Title: Myh6 (Myosin-6) in Rattus norvegicus

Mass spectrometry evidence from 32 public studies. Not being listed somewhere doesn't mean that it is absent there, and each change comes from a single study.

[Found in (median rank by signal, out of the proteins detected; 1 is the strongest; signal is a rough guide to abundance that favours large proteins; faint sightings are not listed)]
right atrium; no. 1 of 5700 (1 study)
left atrium; no. 1 of 5600 (1 study)
right ventricle; no. 1 of 3200 (2 studies)
heart ventricle; no. 1 of 2100 (1 study)
heart left ventricle; no. 2 of 3300 (5 studies, 1 to 11)
heart; no. 3 of 2100 (13 studies, middle half 1 to 7)
primitive heart tube; no. 10 of 7100 (1 study)
left ventricle; no. 19 of 5400 (1 study)
cardiomyocytes; no. 35 of 3500 (4 studies, 1 to 76)
atrial cardiomyocytes; no. 45 of 4400 (1 study)
skeletal muscle; no. 170 of 2600 (2 studies, 110 to 220)
plantaris muscle; no. 220 of 1100 (1 study)
lung; no. 1400 of 7600 (2 studies, 1200 to 1500)
heart primordium; no. 1600 of 7200 (1 study)

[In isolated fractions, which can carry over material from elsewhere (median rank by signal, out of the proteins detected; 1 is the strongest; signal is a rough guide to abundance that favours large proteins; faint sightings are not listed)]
right ventricle, mitochondria; no. 3 of 2500 (1 study)
neonatal ventricular myocytes, culture medium; no. 18 of 620 (1 study)

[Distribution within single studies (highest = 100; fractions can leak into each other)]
right ventricle 100, left atrium 31, right atrium 30, left ventricle 16
heart 100, skeletal muscle 11, liver 2, brain 1, down to lung 1
skeletal muscle 100, lung 4

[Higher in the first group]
after vs before heartbeat initiation at E10.0, in heart primordia of Wistar rat embryos at embryonic day 10.0: 2.6× (n=3)

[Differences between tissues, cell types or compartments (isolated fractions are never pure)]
cardiac fibroblasts vs cardiomyocytes, in Rattus norvegicus: 7.7× lower (n=3)
left atrium vs left ventricle, in heart tissue of rats: 2× higher (n=3)
lung vs kidney, in Rattus norvegicus: quantified only in lung (n=4)
right atrium vs right ventricle, in heart tissue of rats: 3.3× lower (n=3)
skeletal muscle vs heart, in Rattus norvegicus: 7.8× lower (n=8, technical repeats)